## HSD3B7 – Hydroxy-delta-5-steroid dehydrogenase, 3 beta- and steroid delta-isomerase 7 in Sus scrofa [A0A286ZXF3]

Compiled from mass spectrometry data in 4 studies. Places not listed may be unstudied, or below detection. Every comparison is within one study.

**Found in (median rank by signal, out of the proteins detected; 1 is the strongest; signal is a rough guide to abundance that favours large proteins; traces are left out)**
  distal colon | no. 2000 of 3200 (1 study)
  pancreas | no. 3000 of 6900 (1 study)
  liver | no. 2300 of 3700 (2 studies, 1200 to 3400)